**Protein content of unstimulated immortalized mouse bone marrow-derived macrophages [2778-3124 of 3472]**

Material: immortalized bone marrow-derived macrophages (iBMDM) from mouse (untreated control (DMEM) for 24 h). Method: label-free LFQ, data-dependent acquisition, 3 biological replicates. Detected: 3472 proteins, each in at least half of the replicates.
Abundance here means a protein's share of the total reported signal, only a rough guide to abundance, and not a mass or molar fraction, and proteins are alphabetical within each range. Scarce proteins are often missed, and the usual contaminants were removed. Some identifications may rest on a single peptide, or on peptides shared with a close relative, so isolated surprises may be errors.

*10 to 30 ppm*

| symbol | description |
| --- | --- |
| Abhd11 | sn-1-specific diacylglycerol lipase ABHD11 |
| Abhd14b | Putative protein-lysine deacylase ABHD14B |
| Acadvl | Very long-chain specific acyl-CoA dehydrogenase, mitochondrial |
| Adam10 | Disintegrin and metalloproteinase domain-containing protein 10 |
| Adprs | ADP-ribosylhydrolase ARH3 |
| Ahctf1 | Protein ELYS |
| Ak1 | Adenylate kinase isoenzyme 1 |
| Akap13 | A-kinase anchor protein 13 |
| Alkbh3 | Alpha-ketoglutarate-dependent dioxygenase alkB homolog 3 |
| Ap1b1 | AP-1 complex subunit beta-1 |
| Ap1s1 | AP-1 complex subunit sigma-1A |
| Ap3m1 | AP-3 complex subunit mu-1 |
| Arhgap10 | Rho GTPase-activating protein 10 |
| Arl14ep | ARL14 effector protein |
| Ate1 | Arginyl-tRNA--protein transferase 1 |
| Atp9b | Probable phospholipid-transporting ATPase IIB |
| Bag2 | BAG family molecular chaperone regulator 2 |
| Bag3 | BAG family molecular chaperone regulator 3 |
| Baz1a | Bromodomain adjacent to zinc finger domain protein 1A |
| Bicd2 | Protein bicaudal D homolog 2 |
| Borcs5 | BLOC-1-related complex subunit 5 |
| Btaf1 | B-TFIID TATA-box-binding protein-associated factor 1 |
| Bud23 | 18S rRNA (guanine-N(7))-methyltransferase |
| Camkk2 | Calcium/calmodulin-dependent protein kinase kinase 2 |
| Casp3 | Caspase-3 |
| Cbr3 | Carbonyl reductase [NADPH] 3 |
| Ccdc6 | Coiled-coil domain-containing protein 6 |
| Ccdc86 | Coiled-coil domain-containing protein 86 |
| Ccnd1 | G1/S-specific cyclin-D1 |
| Cd200r5 | Cell surface glycoprotein CD200 receptor 5 |
| Cdk5 | Cyclin-dependent kinase 5 |
| Cdpf1 | Cysteine-rich DPF motif domain-containing protein 1 |
| Cebpz | CCAAT/enhancer-binding protein zeta |
| Cep55 | Centrosomal protein of 55 kDa |
| Cetn2 | Centrin-2 |
| Cetn3 | Centrin-3 |
| Cfl2 | Cofilin-2 |
| Chaf1a | Chromatin assembly factor 1 subunit A |
| Chchd7 | Coiled-coil-helix-coiled-coil-helix domain-containing protein 7 |
| Cic | Protein capicua homolog |
| Cirbp | Cold-inducible RNA-binding protein |
| Ckap4 | Cytoskeleton-associated protein 4 |
| Cmc4 | Cx9C motif-containing protein 4 |
| Cnp | 2',3'-cyclic-nucleotide 3'-phosphodiesterase |
| Coasy | Bifunctional coenzyme A synthase |
| Commd1 | COMM domain-containing protein 1 |
| Comt | Catechol O-methyltransferase |
| Cope | Coatomer subunit epsilon |
| Cops5 | COP9 signalosome complex subunit 5 |
| Cops7a | COP9 signalosome complex subunit 7a |
| Coq3 | Ubiquinone biosynthesis O-methyltransferase, mitochondrial |
| Coq6 | Ubiquinone biosynthesis monooxygenase COQ6, mitochondrial |
| Crlf3 | Cytokine receptor-like factor 3 |
| Crybg1 | Crystallin beta-gamma domain-containing 1 |
| Cstf2t | Cleavage stimulation factor subunit 2 tau variant |
| Cstf3 | Cleavage stimulation factor subunit 3 |
| Ctdp1 | RNA polymerase II subunit A C-terminal domain phosphatase |
| Cux1 | Homeobox protein cut-like 1 |
| Dazap2 | DAZ-associated protein 2 |
| Dcun1d1 | DCN1-like protein 1 |
| Dda1 | DET1- and DDB1-associated protein 1 |
| Ddx20 | Probable ATP-dependent RNA helicase DDX20 |
| Ddx54 | ATP-dependent RNA helicase DDX54 |
| Def6 | Differentially expressed in FDCP 6 |
| Dennd1a | DENN domain-containing protein 1A |
| Dhx29 | ATP-dependent RNA helicase DHX29 |
| Dhx38 | RNA helicase |
| Dido1 | Death-inducer obliterator 1 |
| Dis3l2 | DIS3-like exonuclease 2 |
| Dnajc1 | DnaJ homolog subfamily C member 1 |
| Dock8 | Dedicator of cytokinesis protein 8 |
| Dph2 | 2-(3-amino-3-carboxypropyl)histidine synthase subunit 2 |
| Dtymk | Thymidylate kinase |
| Ebi3 | Interleukin-27 subunit beta |
| Ecpas | Proteasome adapter and scaffold protein ECM29 |
| Eif2b2 | Translation initiation factor eIF2B subunit beta |
| Eif3f | Eukaryotic translation initiation factor 3 subunit F |
| Eif3l | Eukaryotic translation initiation factor 3 subunit L |
| Eif3m | Eukaryotic translation initiation factor 3 subunit M |
| Eif4g3 | Eukaryotic translation initiation factor 4 gamma 3 |
| Emg1 | Ribosomal RNA small subunit methyltransferase NEP1 |
| Eml2 | Echinoderm microtubule-associated protein-like 2 |
| Endog | Endonuclease G, mitochondrial |
| Ensa | Alpha-endosulfine |
| Erap1 | Endoplasmic reticulum aminopeptidase 1 |
| Ess2 | Splicing factor ESS-2 homolog |
| Exoc4 | Exocyst complex component 4 |
| Exoc5 | Exocyst complex component 5 |
| Fabp7 | Fatty acid-binding protein, brain |
| Fadd | FAS-associated death domain protein |
| Fam114a2 | Protein FAM114A2 |
| Fcgr1 | High affinity immunoglobulin gamma Fc receptor I |
| Fdxr | NADPH:adrenodoxin oxidoreductase, mitochondrial |
| Fes | Tyrosine-protein kinase Fes/Fps |
| Fis1 | Mitochondrial fission 1 protein |
| Fkbpl | FK506-binding protein-like |
| Flot2 | Flotillin-2 |
| Fnbp4 | Formin-binding protein 4 |
| Folr2 | Folate receptor beta |
| Frmd4a | FERM domain-containing protein 4A |
| Frmd8 | FERM domain-containing protein 8 |
| Fyttd1 | UAP56-interacting factor |
| Gabarap | Gamma-aminobutyric acid receptor-associated protein |
| Galk1 | Galactokinase |
| Gatad2b | Transcriptional repressor p66-beta |
| Gatc | Glutamyl-tRNA(Gln) amidotransferase subunit C, mitochondrial |
| Gba1 | Lysosomal acid glucosylceramidase |
| Gbp7 | Guanylate-binding protein 7 |
| Gcn1 | Stalled ribosome sensor GCN1 |
| Gda | Guanine deaminase |
| Gfm1 | Elongation factor G, mitochondrial |
| Gfpt1 | Glutamine--fructose-6-phosphate aminotransferase [isomerizing] 1 |
| Gga3 | ADP-ribosylation factor-binding protein GGA3 |
| Gins2 | DNA replication complex GINS protein PSF2 |
| Gm50478 | Predicted gene, 50478 |
| Gnl3l | Guanine nucleotide-binding protein-like 3-like protein |
| Gnpda1 | Glucosamine-6-phosphate deaminase 1 |
| Gopc | Golgi-associated PDZ and coiled-coil motif-containing protein |
| Gpatch11 | G patch domain-containing protein 11 |
| Gpkow | G-patch domain and KOW motifs-containing protein |
| Gss | Glutathione synthetase |
| Gtf2a1 | Transcription initiation factor IIA subunit 1 |
| Gtf2e2 | General transcription factor IIE subunit 2 |
| Gtse1 | G2 and S phase-expressed protein 1 |
| H2ac21 | Histone H2A type 2-B |
| Hax1 | HCLS1-associated protein X-1 |
| Hccs | Holocytochrome c-type synthase |
| Higd2a | HIG1 domain family member 2A |
| Homer3 | Homer protein homolog 3 |
| Hpf1 | Histone PARylation factor 1 |
| Hspa4l | Heat shock 70 kDa protein 4L |
| Htatsf1 | 17S U2 SnRNP complex component HTATSF1 |
| Iba57 | Iron-sulfur cluster assembly factor IBA57, mitochondrial |
| Ifit1 | Antiviral innate immune response effector IFIT1 |
| Igtp | Immunity-related GTPase family M protein 3 |
| Ikzf1 | DNA-binding protein Ikaros |
| Inf2 | Inverted formin-2 |
| Irak4 | Interleukin-1 receptor-associated kinase 4 |
| Irf2bp1 | Interferon regulatory factor 2-binding protein 1 |
| Irgq | Immunity-related GTPase family Q protein |
| Itga4 | Integrin alpha-4 |
| Itgav | Integrin alpha-V |
| Jak1 | Tyrosine-protein kinase JAK1 |
| Kcmf1 | E3 ubiquitin-protein ligase KCMF1 |
| Kctd5 | BTB/POZ domain-containing protein KCTD5 |
| Kdm3b | Lysine-specific demethylase 3B |
| Kif11 | Kinesin-like protein KIF11 |
| Kif13b | Kinesin family member 13B |
| Kras | GTPase KRas |
| Ktn1 | Kinectin |
| Lacc1 | Purine nucleoside phosphorylase LACC1 |
| Lactb2 | Endoribonuclease LACTB2 |
| Ldlrap1 | Low density lipoprotein receptor adapter protein 1 |
| Lig3 | DNA ligase 3 |
| Lnpk | Endoplasmic reticulum junction formation protein lunapark |
| Lrch3 | DISP complex protein LRCH3 |
| Ly6a | Lymphocyte antigen 6A-2/6E-1 |
| Maea | E3 ubiquitin-protein transferase MAEA |
| Map2k3 | Dual specificity mitogen-activated protein kinase kinase 3 |
| Mbd3 | Methyl-CpG-binding domain protein 3 |
| Mcmbp | Mini-chromosome maintenance complex-binding protein |
| Mecp2 | Methyl-CpG-binding protein 2 |
| Med25 | Mediator of RNA polymerase II transcription subunit 25 |
| Mef2d | Myocyte-specific enhancer factor 2D |
| Mia2 | Melanoma inhibitory activity protein 2 |
| Mia3 | Transport and Golgi organization protein 1 homolog |
| Mmab | Corrinoid adenosyltransferase MMAB |
| Mpc2 | Mitochondrial pyruvate carrier 2 |
| Mri1 | Methylthioribose-1-phosphate isomerase |
| Mrps18c | Small ribosomal subunit protein bS18m |
| Mrps9 | Small ribosomal subunit protein uS9m |
| Mrtfa | Myocardin-related transcription factor A |
| Mtch2 | Mitochondrial carrier homolog 2 |
| Mtmr14 | Phosphatidylinositol-3,5-bisphosphate 3-phosphatase MTMR14 |
| Mtres1 | Mitochondrial transcription rescue factor 1 |
| Myo9b | Unconventional myosin-IXb |
| N4bp1 | NEDD4-binding protein 1 |
| Naa30 | N-alpha-acetyltransferase 30 |
| Nbdy | Negative regulator |
| Ncapg | Non-SMC condensin I complex, subunit G |
| Ncln | BOS complex subunit NCLN |
| Ncor2 | Nuclear receptor corepressor 2 |
| Ndufaf4 | NADH dehydrogenase [ubiquinone] 1 alpha subcomplex assembly factor 4 |
| Ndufs3 | NADH dehydrogenase [ubiquinone] iron-sulfur protein 3, mitochondrial |
| Nemf | Ribosome quality control complex subunit NEMF |
| Nfkbie | NF-kappa-B inhibitor epsilon |
| Nfyc | Nuclear transcription factor Y subunit gamma |
| Niban2 | Protein Niban 2 |
| Nmd3 | 60S ribosomal export protein NMD3 |
| Nol10 | Nucleolar protein 10 |
| Nol8 | Nucleolar protein 8 |
| Nrbp1 | Nuclear receptor-binding protein |
| Nsd2 | Histone-lysine N-methyltransferase NSD2 |
| Nsdhl | Sterol-4-alpha-carboxylate 3-dehydrogenase, decarboxylating |
| Nsrp1 | Nuclear speckle splicing regulatory protein 1 |
| Nt5c3b | 7-methylguanosine phosphate-specific 5'-nucleotidase |
| Nup58 | Nucleoporin p58/p45 |
| Nup93 | Nuclear pore complex protein Nup93 |
| Ogt | UDP-N-acetylglucosamine--peptide N-acetylglucosaminyltransferase 110 kDa subunit |
| Os9 | Protein OS-9 |
| Otulin | Ubiquitin thioesterase otulin |
| Papola | Poly(A) polymerase alpha |
| Patl1 | Protein PAT1 homolog 1 |
| Paxbp1 | PAX3- and PAX7-binding protein 1 |
| Pdcl | Phosducin-like protein |
| Pdlim4 | PDZ and LIM domain protein 4 |
| Pdpk1 | 3-phosphoinositide-dependent protein kinase 1 |
| Pelp1 | Proline-, glutamic acid- and leucine-rich protein 1 |
| Pet117 | Protein PET117 homolog, mitochondrial |
| Pgk2 | Phosphoglycerate kinase 2 |
| Pgm2 | Phosphopentomutase |
| Phip | PH-interacting protein |
| Pla2g4a | Cytosolic phospholipase A2 |
| Plcb3 | 1-phosphatidylinositol 4,5-bisphosphate phosphodiesterase beta-3 |
| Plscr3 | Phospholipid scramblase 3 |
| Pml | Protein PML |
| Pnpo | Pyridoxine-5'-phosphate oxidase |
| Polr1d | DNA-directed RNA polymerases I and III subunit RPAC2 |
| Polr2b | DNA-directed RNA polymerase II subunit RPB2 |
| Polr2c | DNA-directed RNA polymerase II subunit RPB3 |
| Ppil4 | Peptidyl-prolyl cis-trans isomerase-like 4 |
| Ppm1a | Protein phosphatase 1A |
| Ppp1r8 | Nuclear inhibitor of protein phosphatase 1 |
| Ppp4r2 | Serine/threonine-protein phosphatase 4 regulatory subunit 2 |
| Praf2 | PRA1 family protein 2 |
| Prkaa1 | 5'-AMP-activated protein kinase catalytic subunit alpha-1 |
| Prkar2a | cAMP-dependent protein kinase type II-alpha regulatory subunit |
| Prp4k | Serine/threonine-protein kinase PRP4 homolog |
| Psen2 | Presenilin-2 |
| Ptcd3 | Small ribosomal subunit protein mS39 |
| Ptpn23 | Tyrosine-protein phosphatase non-receptor type 23 |
| Ptrh1 | Probable peptidyl-tRNA hydrolase |
| Ptrhd1 | Putative peptidyl-tRNA hydrolase PTRHD1 |
| Pum1 | Pumilio homolog 1 |
| Pwp2 | Periodic tryptophan protein 2 homolog |
| Q9CWU4 | UPF0690 protein C1orf52 homolog |
| Qrich1 | Transcriptional regulator QRICH1 |
| Rab18 | Ras-related protein Rab-18 |
| Rab3gap2 | Rab3 GTPase-activating protein non-catalytic subunit |
| Rabl6 | Rab-like protein 6 |
| Racgap1 | Rac GTPase-activating protein 1 |
| Rap2c | Ras-related protein Rap-2c |
| Rasa1 | RAS p21 protein activator 1 |
| Rbbp9 | Serine hydrolase RBBP9 |
| Rbm15 | RNA-binding protein 15 |
| Rbm19 | Probable RNA-binding protein 19 |
| Rbm33 | RNA-binding protein 33 |
| Rbm47 | RNA-binding protein 47 |
| Rbm5 | RNA-binding protein 5 |
| Rbm6 | RNA-binding motif protein 6 |
| Rbm7 | RNA-binding protein 7 |
| Reps1 | RalBP1-associated Eps domain-containing protein 1 |
| Retreg1 | Reticulophagy regulator 1 |
| Rgs14 | Regulator of G-protein signaling 14 |
| Ric8a | Chaperone Ric-8A |
| Rmdn1 | Regulator of microtubule dynamics protein 1 |
| Rnf181 | E3 ubiquitin-protein ligase RNF181 |
| Rpn2 | Dolichyl-diphosphooligosaccharide--protein glycosyltransferase subunit 2 |
| Rreb1 | Ras-responsive element-binding protein 1 |
| Rrp1 | Ribosomal RNA processing protein 1 homolog A |
| Rtf2 | Replication termination factor 2 |
| Rwdd4 | RWD domain-containing protein 4 |
| Sap30bp | SAP30-binding protein |
| Sar1a | Small COPII coat GTPase SAR1A |
| Scaf8 | SR-related and CTD-associated factor 8 |
| Scrib | Protein scribble homolog |
| Sdf2 | Stromal cell-derived factor 2 |
| Sdf4 | 45 kDa calcium-binding protein |
| Sec23a | Protein transport protein Sec23A |
| Sec24d | Sec24-related gene family, member D (S. cerevisiae) |
| Sec61g | Protein transport protein Sec61 subunit gamma |
| Setd3 | Actin-histidine N-methyltransferase |
| Sin3a | Paired amphipathic helix protein Sin3a |
| Slc16a1 | Monocarboxylate transporter 1 |
| Slc27a1 | Long-chain fatty acid transport protein 1 |
| Slc39a6 | Zinc transporter ZIP6 |
| Slc4a2 | Anion exchange protein 2 |
| Smad2 | Mothers against decapentaplegic homolog 2 |
| Smn1 | Survival motor neuron protein |
| Smyd5 | Protein-lysine N-trimethyltransferase SMYD5 |
| Snip1 | Smad nuclear-interacting protein 1 |
| Snx18 | Sorting nexin-18 |
| Spag7 | Sperm-associated antigen 7 |
| Spcs2 | Signal peptidase complex subunit 2 |
| Ssh3 | Protein phosphatase Slingshot homolog 3 |
| Ssna1 | Microtubule nucleation factor SSNA1 |
| Stau1 | Double-stranded RNA-binding protein Staufen homolog 1 |
| Stim1 | Stromal interaction molecule 1 |
| Stx16 | Syntaxin-16 |
| Stx8 | Syntaxin-8 |
| Stxbp1 | Syntaxin-binding protein 1 |
| Stxbp5 | Syntaxin-binding protein 5 |
| Taf9 | Transcription initiation factor TFIID subunit 9 |
| Tap2 | Antigen peptide transporter 2 |
| Tax1bp3 | Tax1-binding protein 3 |
| Tbce | Tubulin-specific chaperone E |
| Thtpa | Thiamine-triphosphatase |
| Timm22 | Mitochondrial import inner membrane translocase subunit Tim22 |
| Tkfc | Triokinase/FMN cyclase |
| Tma16 | Translation machinery-associated protein 16 |
| Tomm40 | Mitochondrial import receptor subunit TOM40 homolog |
| Tomm7 | Mitochondrial import receptor subunit TOM7 homolog |
| Top2b | DNA topoisomerase 2-beta |
| Tor1aip2 | Torsin-1A-interacting protein 2 |
| Tox4 | TOX high mobility group box family member 4 |
| Tpx2 | Targeting protein for Xklp2 |
| Trappc11 | Trafficking protein particle complex subunit 11 |
| Trappc3 | Trafficking protein particle complex subunit 3 |
| Trip11 | Thyroid hormone receptor interactor 11 |
| Trmt6 | tRNA (adenine(58)-N(1))-methyltransferase non-catalytic subunit TRM6 |
| Trpv2 | Transient receptor potential cation channel subfamily V member 2 |
| Tsc22d2 | TSC22 domain family protein 2 |
| Tsg101 | Tumor susceptibility gene 101 protein |
| Tsr1 | Pre-rRNA-processing protein TSR1 homolog |
| Ttc33 | Tetratricopeptide repeat protein 33 |
| Ttc5 | Tetratricopeptide repeat protein 5 |
| Ttc9c | Tetratricopeptide repeat protein 9C |
| Ttf2 | Transcription termination factor 2 |
| Uaca | Uveal autoantigen with coiled-coil domains and ankyrin repeats |
| Uba5 | Ubiquitin-like modifier-activating enzyme 5 |
| Ube2o | (E3-independent) E2 ubiquitin-conjugating enzyme UBE2O |
| Ubr7 | Putative E3 ubiquitin-protein ligase UBR7 |
| Ufl1 | E3 UFM1-protein ligase 1 |
| Uggt1 | UDP-glucose:glycoprotein glucosyltransferase 1 |
| Uqcc2 | Ubiquinol-cytochrome c reductase complex assembly factor 2 |
| Usp15 | Ubiquitin carboxyl-terminal hydrolase 15 |
| Usp19 | Ubiquitin carboxyl-terminal hydrolase 19 |
| Utp15 | U3 small nucleolar RNA-associated protein 15 homolog |
| Vac14 | Protein VAC14 homolog |
| Vps18 | Vacuolar protein sorting-associated protein 18 homolog |
| Vps29 | Vacuolar protein sorting-associated protein 29 |
| Vps33a | Vacuolar protein sorting-associated protein 33A |
| Vps36 | Vacuolar protein-sorting-associated protein 36 |
| Vti1a | Vesicle transport through interaction with t-SNAREs homolog 1A |
| Wac | WW domain-containing adapter protein with coiled-coil |
| Wbp2 | WW domain-binding protein 2 |
| Wdr37 | WD repeat-containing protein 37 |
| Wdr74 | WD repeat-containing protein 74 |
| Xiap | E3 ubiquitin-protein ligase XIAP |
| Xylb | Xylulose kinase |
| Yif1b | Protein YIF1B |
| Ylpm1 | YLP motif-containing protein 1 |
| Ythdf1 | YTH domain-containing family protein 1 |
| Zcchc8 | Zinc finger CCHC domain-containing protein 8 |
| Znf512 | Zinc finger protein 512 |
| Znf740 | Zinc finger protein 740 |
| Zwint | Outer kinetochore KNL1 complex subunit ZWINT |